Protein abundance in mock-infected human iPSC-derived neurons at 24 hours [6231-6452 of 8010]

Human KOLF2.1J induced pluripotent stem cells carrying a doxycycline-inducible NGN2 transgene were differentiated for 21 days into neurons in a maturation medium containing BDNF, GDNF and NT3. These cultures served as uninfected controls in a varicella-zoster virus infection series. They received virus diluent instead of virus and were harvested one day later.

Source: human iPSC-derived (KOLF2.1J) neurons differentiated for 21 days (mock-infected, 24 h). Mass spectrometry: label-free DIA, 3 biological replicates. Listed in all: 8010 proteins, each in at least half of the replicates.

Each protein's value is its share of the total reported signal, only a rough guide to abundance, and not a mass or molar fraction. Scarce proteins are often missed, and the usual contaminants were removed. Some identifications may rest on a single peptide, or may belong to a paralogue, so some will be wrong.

6231. GPN3 GPN-loop GTPase 3 [Q9UHW5]	4.7 ppm
6232. SLC2A6 Solute carrier family 2, facilitated glucose transporter member 6 [Q9UGQ3]	4.7 ppm
6233. MPND MPN domain-containing protein [Q8N594]	4.7 ppm
6234. HSD17B2 17-beta-hydroxysteroid dehydrogenase type 2 [P37059]	4.7 ppm
6235. LARGE1 Xylosyl- and glucuronyltransferase LARGE1 [O95461]	4.7 ppm
6236. TLK1/TLK2 Serine/threonine-protein kinase tousled-like 1 [Q9UKI8]	4.7 ppm
6237. CHCHD7 Coiled-coil-helix-coiled-coil-helix domain-containing protein 7 [Q9BUK0]	4.7 ppm
6238. ETFRF1 Electron transfer flavoprotein regulatory factor 1 [Q6IPR1]	4.7 ppm
6239. DDR1 Epithelial discoidin domain-containing receptor 1 [Q08345]	4.7 ppm
6240. UEVLD Ubiquitin-conjugating enzyme E2 variant 3 [Q8IX04]	4.7 ppm
6241. HYPK Huntingtin-interacting protein K [Q9NX55]	4.7 ppm
6242. SUDS3 Sin3 histone deacetylase corepressor complex component SDS3 [Q9H7L9]	4.7 ppm
6243. NOP14 Nucleolar protein 14 [P78316]	4.7 ppm
6244. CCDC86 Coiled-coil domain-containing protein 86 [Q9H6F5]	4.7 ppm
6245. GTF2H3 General transcription factor IIH subunit 3 [Q13889]	4.7 ppm
6246. DUSP22 Dual specificity protein phosphatase 22 [Q9NRW4]	4.7 ppm
6247. RNF130 E3 ubiquitin-protein ligase RNF130 [Q86XS8]	4.7 ppm
6248. NDUFB1 NADH dehydrogenase [ubiquinone] 1 beta subcomplex subunit 1 [O75438]	4.7 ppm
6249. SULT1A2/SULT1A1 Sulfotransferase 1A2 [P50226]	4.7 ppm
6250. MARCHF11 E3 ubiquitin-protein ligase MARCHF11 [A6NNE9]	4.7 ppm
6251. PAWR PRKC apoptosis WT1 regulator protein [Q96IZ0]	4.7 ppm
6252. UXT Protein UXT [Q9UBK9]	4.6 ppm
6253. KLHDC4 Kelch domain-containing protein 4 [Q8TBB5]	4.6 ppm
6254. BTD Biotinidase [P43251]	4.6 ppm
6255. RNF14 E3 ubiquitin-protein ligase RNF14 [Q9UBS8]	4.6 ppm
6256. RBCK1 RanBP-type and C3HC4-type zinc finger-containing protein 1 [Q9BYM8]	4.6 ppm
6257. PRKG2 cGMP-dependent protein kinase 2 [Q13237]	4.6 ppm
6258. SUFU Suppressor of fused homolog [Q9UMX1]	4.6 ppm
6259. SLC37A4 Glucose-6-phosphate exchanger SLC37A4 [O43826]	4.6 ppm
6260. PLXNC1 Plexin-C1 [O60486]	4.6 ppm
6261. MKS1 Tectonic-like complex member MKS1 [Q9NXB0]	4.6 ppm
6262. ACAD10 Acyl-CoA dehydrogenase family member 10 [Q6JQN1]	4.6 ppm
6263. FBXL4 F-box/LRR-repeat protein 4 [Q9UKA2]	4.6 ppm
6264. TNK2 Activated CDC42 kinase 1 [Q07912]	4.6 ppm
6265. RAB31 Ras-related protein Rab-31 [Q13636]	4.6 ppm
6266. BIVM Basic immunoglobulin-like variable motif-containing protein [Q86UB2]	4.6 ppm
6267. CELF6 CUGBP Elav-like family member 6 [Q96J87]	4.6 ppm
6268. B4GALT7 Beta-1,4-galactosyltransferase 7 [Q9UBV7]	4.6 ppm
6269. DNMBP Dynamin-binding protein [Q6XZF7]	4.6 ppm
6270. MFSD5 Molybdate-anion transporter [Q6N075]	4.6 ppm
6271. EPC1 Enhancer of polycomb homolog 1 [Q9H2F5]	4.6 ppm
6272. CDIP1 Cell death-inducing p53-target protein 1 [Q9H305]	4.6 ppm
6273. ATRAID All-trans retinoic acid-induced differentiation factor [Q6UW56]	4.6 ppm
6274. SCUBE3 Signal peptide, CUB and EGF-like domain-containing protein 3 [Q8IX30]	4.6 ppm
6275. ARL6IP6 ADP-ribosylation factor-like protein 6-interacting protein 6 [Q8N6S5]	4.6 ppm
6276. DDX51 ATP-dependent RNA helicase DDX51 [Q8N8A6]	4.6 ppm
6277. GALK2 N-acetylgalactosamine kinase [Q01415]	4.6 ppm
6278. FHOD3 FH1/FH2 domain-containing protein 3 [Q2V2M9]	4.6 ppm
6279. RTN4RL1 Reticulon-4 receptor-like 1 [Q86UN2]	4.6 ppm
6280. ZFP30 Zinc finger protein 30 homolog [Q9Y2G7]	4.6 ppm
6281. SELENON Selenoprotein N [Q9NZV5]	4.6 ppm
6282. NFATC2IP NFATC2-interacting protein [Q8NCF5]	4.6 ppm
6283. CYP7B1 Cytochrome P450 7B1 [O75881]	4.6 ppm
6284. PMS2 Mismatch repair endonuclease PMS2 [P54278]	4.6 ppm
6285. TMEM178A Transmembrane protein 178A [Q8NBL3]	4.5 ppm
6286. ITGAV Integrin alpha-V [P06756]	4.5 ppm
6287. TCN2 Transcobalamin-2 [P20062]	4.5 ppm
6288. CHPF2 Chondroitin sulfate glucuronyltransferase [Q9P2E5]	4.5 ppm
6289. WDR73 Integrator complex assembly factor WDR73 [Q6P4I2]	4.5 ppm
6290. MARCHF6 E3 ubiquitin-protein ligase MARCHF6 [O60337]	4.5 ppm
6291. NEK3 Serine/threonine-protein kinase Nek3 [P51956]	4.5 ppm
6292. CRIM1 Cysteine-rich motor neuron 1 protein [Q9NZV1]	4.5 ppm
6293. ZNF830 Zinc finger protein 830 [Q96NB3]	4.5 ppm
6294. ELP5 Elongator complex protein 5 [Q8TE02]	4.5 ppm
6295. FHDC1 FH2 domain-containing protein 1 [Q9C0D6]	4.5 ppm
6296. TYMS Thymidylate synthase [P04818]	4.5 ppm, seen in 2 of 3
6297. DBNDD1 Dysbindin domain-containing protein 1 [Q9H9R9]	4.5 ppm, seen in 2 of 3
6298. SGSM1 Small G protein signaling modulator 1 [Q2NKQ1]	4.5 ppm
6299. VMA22 Vacuolar ATPase assembly protein VMA22 [Q96NT0]	4.5 ppm
6300. CUSTOS Protein CUSTOS [Q96C57]	4.5 ppm
6301. MACIR Macrophage immunometabolism regulator [Q96GV9]	4.5 ppm
6302. SMC6 Structural maintenance of chromosomes protein 6 [Q96SB8]	4.5 ppm
6303. DCAF11 DDB1- and CUL4-associated factor 11 [Q8TEB1]	4.5 ppm
6304. THAP11 THAP domain-containing protein 11 [Q96EK4]	4.5 ppm
6305. TDRD3 Tudor domain-containing protein 3 [Q9H7E2]	4.5 ppm
6306. JTB Protein JTB [O76095]	4.5 ppm
6307. TNFRSF21 Tumor necrosis factor receptor superfamily member 21 [O75509]	4.5 ppm
6308. PRKRIP1 PRKR-interacting protein 1 [Q9H875]	4.5 ppm
6309. F13A1 Coagulation factor XIII A chain [P00488]	4.5 ppm
6310. RADX RPA-related protein RADX [Q6NSI4]	4.5 ppm
6311. NWD2 NACHT and WD repeat domain-containing protein 2 [Q9ULI1]	4.5 ppm
6312. CFAP36 Cilia- and flagella-associated protein 36 [Q96G28]	4.5 ppm
6313. RXRB Retinoic acid receptor RXR-beta [P28702]	4.5 ppm
6314. YOD1 Ubiquitin thioesterase OTU1 [Q5VVQ6]	4.5 ppm
6315. PCF11 Pre-mRNA cleavage complex 2 protein Pcf11 [O94913]	4.5 ppm
6316. NOP53 Ribosome biogenesis protein NOP53 [Q9NZM5]	4.5 ppm
6317. TWNK Twinkle mtDNA helicase [Q96RR1]	4.5 ppm
6318. FAM151B Protein FAM151B [Q6UXP7]	4.5 ppm, seen in 2 of 3
6319. FCSK L-fucose kinase [Q8N0W3]	4.5 ppm
6320. INPP5E Phosphatidylinositol polyphosphate 5-phosphatase type IV [Q9NRR6]	4.5 ppm
6321. ORMDL2 ORM1-like protein 2 [Q53FV1]	4.5 ppm
6322. TMEM151B Transmembrane protein 151B [Q8IW70]	4.4 ppm
6323. MCM6 DNA replication licensing factor MCM6 [Q14566]	4.4 ppm
6324. NLGN1 Neuroligin-1 [Q8N2Q7]	4.4 ppm
6325. TMEM74 Transmembrane protein 74 [Q96NL1]	4.4 ppm, seen in 2 of 3
6326. H6PD GDH/6PGL endoplasmic bifunctional protein [O95479]	4.4 ppm
6327. MAPKAP1 Target of rapamycin complex 2 subunit MAPKAP1 [Q9BPZ7]	4.4 ppm
6328. TAF9/TAF9B Transcription initiation factor TFIID subunit 9 [Q16594]	4.4 ppm
6329. ACTR8 Actin-related protein 8 [Q9H981]	4.4 ppm
6330. SLITRK3 SLIT and NTRK-like protein 3 [O94933]	4.4 ppm
6331. WDR35 WD repeat-containing protein 35 [Q9P2L0]	4.4 ppm
6332. DDX28 Probable ATP-dependent RNA helicase DDX28 [Q9NUL7]	4.4 ppm
6333. KDM2B Lysine-specific demethylase 2B [Q8NHM5]	4.4 ppm
6334. INTS14 Integrator complex subunit 14 [Q96SY0]	4.4 ppm
6335. BORCS6 BLOC-1-related complex subunit 6 [Q96GS4]	4.4 ppm
6336. SNTA1 Alpha-1-syntrophin [Q13424]	4.4 ppm
6337. ZNF281 Zinc finger protein 281 [Q9Y2X9]	4.4 ppm
6338. TMEM131 Transmembrane protein 131 [Q92545]	4.4 ppm
6339. SLC6A15 Sodium-dependent neutral amino acid transporter B(0)AT2 [Q9H2J7]	4.4 ppm
6340. RIOX1 Ribosomal oxygenase 1 [Q9H6W3]	4.4 ppm
6341. MAFK/MAFG Transcription factor MafK [O60675]	4.4 ppm, seen in 2 of 3
6342. CRPPA D-ribitol-5-phosphate cytidylyltransferase [A4D126]	4.4 ppm
6343. PRR12 Proline-rich protein 12 [Q9ULL5]	4.4 ppm
6344. ADGRB1 Adhesion G protein-coupled receptor B1 [O14514]	4.4 ppm
6345. ADCK5 Uncharacterized aarF domain-containing protein kinase 5 [Q3MIX3]	4.4 ppm
6346. SAC3D1 SAC3 domain-containing protein 1 [A6NKF1]	4.4 ppm
6347. PRMT7 Protein arginine N-methyltransferase 7 [Q9NVM4]	4.4 ppm
6348. FNIP1/FNIP2 Folliculin-interacting protein 1 [Q8TF40]	4.4 ppm
6349. CUTC Copper homeostasis protein cutC homolog [Q9NTM9]	4.4 ppm
6350. MINAR1 Major intrinsically disordered Notch2-binding receptor 1 [Q9UPX6]	4.4 ppm
6351. TXNDC15 Thioredoxin domain-containing protein 15 [Q96J42]	4.4 ppm
6352. ZNRF2 E3 ubiquitin-protein ligase ZNRF2 [Q8NHG8]	4.4 ppm
6353. SYS1 Protein SYS1 homolog [Q8N2H4]	4.4 ppm
6354. BMPR1A Bone morphogenetic protein receptor type-1A [P36894]	4.4 ppm
6355. STAT2 Signal transducer and activator of transcription 2 [P52630]	4.4 ppm
6356. FAM13C Protein FAM13C [Q8NE31]	4.3 ppm
6357. ZFAND6 AN1-type zinc finger protein 6 [Q6FIF0]	4.3 ppm
6358. URM1 Ubiquitin-related modifier 1 [Q9BTM9]	4.3 ppm, seen in 2 of 3
6359. SMC2 Structural maintenance of chromosomes protein 2 [O95347]	4.3 ppm
6360. RGS7BP Regulator of G-protein signaling 7-binding protein [Q6MZT1]	4.3 ppm
6361. FGF2 Fibroblast growth factor 2 [P09038]	4.3 ppm
6362. RPL37 Large ribosomal subunit protein eL37 [P61927]	4.3 ppm
6363. VAMP4 Vesicle-associated membrane protein 4 [O75379]	4.3 ppm
6364. ADCY2 Adenylate cyclase type 2 [Q08462]	4.3 ppm
6365. RTKN Rhotekin [Q9BST9]	4.3 ppm
6366. NFYA Nuclear transcription factor Y subunit alpha [P23511]	4.3 ppm
6367. CMTM3 CKLF-like MARVEL transmembrane domain-containing protein 3 [Q96MX0]	4.3 ppm
6368. LSM11 U7 snRNA-associated Sm-like protein LSm11 [P83369]	4.3 ppm
6369. DAXX Death domain-associated protein 6 [Q9UER7]	4.3 ppm
6370. TMEM130 Transmembrane protein 130 [Q8N3G9]	4.3 ppm
6371. TSPYL1 Testis-specific Y-encoded-like protein 1 [Q9H0U9]	4.3 ppm
6372. KIAA1549L UPF0606 protein KIAA1549L [Q6ZVL6]	4.3 ppm
6373. RAB36 Ras-related protein Rab-36 [O95755]	4.3 ppm, seen in 2 of 3
6374. CD46 Membrane cofactor protein [P15529]	4.3 ppm
6375. TFB2M Dimethyladenosine transferase 2, mitochondrial [Q9H5Q4]	4.3 ppm
6376. KRIT1 Krev interaction trapped protein 1 [O00522]	4.3 ppm
6377. MMADHC Cobalamin trafficking protein CblD [Q9H3L0]	4.3 ppm
6378. TGS1 Trimethylguanosine synthase [Q96RS0]	4.3 ppm
6379. KMT2D Histone-lysine N-methyltransferase 2D [O14686]	4.3 ppm
6380. SUPT20H Transcription factor SPT20 homolog [Q8NEM7]	4.3 ppm
6381. RPIA Ribose-5-phosphate isomerase [P49247]	4.3 ppm, seen in 2 of 3
6382. KAT8 Histone acetyltransferase KAT8 [Q9H7Z6]	4.3 ppm
6383. ZNF324/ZNF324B Zinc finger protein 324A [O75467]	4.3 ppm
6384. PKP4 Plakophilin-4 [Q99569]	4.3 ppm
6385. MTERF4 Transcription termination factor 4, mitochondrial [Q7Z6M4]	4.3 ppm
6386. CNEP1R1 Nuclear envelope phosphatase-regulatory subunit 1 [Q8N9A8]	4.3 ppm, seen in 2 of 3
6387. MMP17 Matrix metalloproteinase-17 [Q9ULZ9]	4.3 ppm
6388. CST3 Cystatin-C [P01034]	4.3 ppm, seen in 2 of 3
6389. NSMCE3 Non-structural maintenance of chromosomes element 3 homolog [Q96MG7]	4.3 ppm
6390. NOA1 Nitric oxide-associated protein 1 [Q8NC60]	4.3 ppm
6391. NCOR1 Nuclear receptor corepressor 1 [O75376]	4.3 ppm
6392. GSE1 Genetic suppressor element 1 [Q14687]	4.3 ppm
6393. RUNDC1 RUN domain-containing protein 1 [Q96C34]	4.3 ppm
6394. CDKN1B Cyclin-dependent kinase inhibitor 1B [P46527]	4.3 ppm
6395. CRIPT Cysteine-rich PDZ-binding protein [Q9P021]	4.3 ppm
6396. ZNF136/ZNF433/ZNF778/… Zinc finger protein 136 [P52737]	4.3 ppm
6397. GTF2H1 General transcription factor IIH subunit 1 [P32780]	4.3 ppm
6398. CASD1 N-acetylneuraminate (7)9-O-acetyltransferase [Q96PB1]	4.3 ppm
6399. FBXO9 F-box only protein 9 [Q9UK97]	4.2 ppm
6400. CA2 Carbonic anhydrase 2 [P00918]	4.2 ppm
6401. UBAP1 Ubiquitin-associated protein 1 [Q9NZ09]	4.2 ppm
6402. LMBRD1 Lysosomal cobalamin transport escort protein LMBD1 [Q9NUN5]	4.2 ppm
6403. ABCB6 ATP-binding cassette sub-family B member 6 [Q9NP58]	4.2 ppm
6404. KLHDC2 Kelch domain-containing protein 2 [Q9Y2U9]	4.2 ppm
6405. HPCA Neuron-specific calcium-binding protein hippocalcin [P84074]	4.2 ppm
6406. PLEKHB2 Pleckstrin homology domain-containing family B member 2 [Q96CS7]	4.2 ppm
6407. ORMDL1 ORM1-like protein 1 [Q9P0S3]	4.2 ppm
6408. PIK3R3 Phosphatidylinositol 3-kinase regulatory subunit gamma [Q92569]	4.2 ppm
6409. GTF2H2/GTF2H2C General transcription factor IIH subunit 2 [Q13888]	4.2 ppm
6410. L3MBTL3 Lethal(3)malignant brain tumor-like protein 3 [Q96JM7]	4.2 ppm
6411. MRPL50 Large ribosomal subunit protein mL50 [Q8N5N7]	4.2 ppm
6412. MYO16 Unconventional myosin-XVI [Q9Y6X6]	4.2 ppm
6413. AATF Protein AATF [Q9NY61]	4.2 ppm
6414. TMEM223 Transmembrane protein 223 [A0PJW6]	4.2 ppm, seen in 2 of 3
6415. MGAT4B Alpha-1,3-mannosyl-glycoprotein 4-beta-N-acetylglucosaminyltransferase B [Q9UQ53]	4.2 ppm
6416. AHNAK Neuroblast differentiation-associated protein AHNAK [Q09666]	4.2 ppm
6417. HYCC1 Hyccin [Q9BYI3]	4.2 ppm
6418. GLS2 Glutaminase liver isoform, mitochondrial [Q9UI32]	4.2 ppm, seen in 2 of 3
6419. RPP25L Ribonuclease P protein subunit p25-like protein [Q8N5L8]	4.2 ppm
6420. MTUS2 Microtubule-associated tumor suppressor candidate 2 [Q5JR59]	4.2 ppm
6421. RALGDS Ral guanine nucleotide dissociation stimulator [Q12967]	4.2 ppm
6422. PRSS12 Neurotrypsin [P56730]	4.2 ppm
6423. NGRN Neugrin [Q9NPE2]	4.2 ppm
6424. CDK14 Cyclin-dependent kinase 14 [O94921]	4.2 ppm
6425. COL6A2 Collagen alpha-2(VI) chain [P12110]	4.2 ppm
6426. FAM219A Protein FAM219A [Q8IW50]	4.2 ppm
6427. USP27X Ubiquitin carboxyl-terminal hydrolase 27 [A6NNY8]	4.2 ppm
6428. SHANK3 SH3 and multiple ankyrin repeat domains protein 3 [Q9BYB0]	4.2 ppm
6429. ELAC1 Zinc phosphodiesterase ELAC protein 1 [Q9H777]	4.2 ppm
6430. ADI1 Acireductone dioxygenase [Q9BV57]	4.2 ppm
6431. SRRM4 Serine/arginine repetitive matrix protein 4 [A7MD48]	4.1 ppm
6432. TOR1B Torsin-1B [O14657]	4.1 ppm
6433. POLD1 DNA polymerase delta catalytic subunit [P28340]	4.1 ppm
6434. ABCA5 Cholesterol transporter ABCA5 [Q8WWZ7]	4.1 ppm
6435. ARHGEF1 Rho guanine nucleotide exchange factor 1 [Q92888]	4.1 ppm
6436. SS18L1 Calcium-responsive transactivator [O75177]	4.1 ppm
6437. DNAJB14 DnaJ homolog subfamily B member 14 [Q8TBM8]	4.1 ppm
6438. VPS54 Vacuolar protein sorting-associated protein 54 [Q9P1Q0]	4.1 ppm
6439. LENG1 Leukocyte receptor cluster member 1 [Q96BZ8]	4.1 ppm
6440. NRDE2 Nuclear exosome regulator NRDE2 [Q9H7Z3]	4.1 ppm
6441. MALSU1 Mitochondrial assembly of ribosomal large subunit protein 1 [Q96EH3]	4.1 ppm
6442. SLC4A10 Sodium-driven chloride bicarbonate exchanger [Q6U841]	4.1 ppm
6443. RNFT2 E3 ubiquitin-protein ligase RNFT2 [Q96EX2]	4.1 ppm
6444. PDZD4 PDZ domain-containing protein 4 [Q76G19]	4.1 ppm
6445. EPB41L4A Band 4.1-like protein 4A [Q9HCS5]	4.1 ppm
6446. NOL7 U3 small nucleolar RNA-associated protein NOL7 [Q9UMY1]	4.1 ppm, seen in 2 of 3
6447. TTC38 Tetratricopeptide repeat protein 38 [Q5R3I4]	4.1 ppm
6448. GATAD1 GATA zinc finger domain-containing protein 1 [Q8WUU5]	4.1 ppm
6449. KCTD15 BTB/POZ domain-containing protein KCTD15 [Q96SI1]	4.1 ppm
6450. COL26A1 Collagen alpha-1(XXVI) chain [Q96A83]	4.1 ppm
6451. SMG7 Nonsense-mediated mRNA decay factor SMG7 [Q92540]	4.1 ppm
6452. HSBP1 Heat shock factor-binding protein 1 [O75506]	4.1 ppm, seen in 2 of 3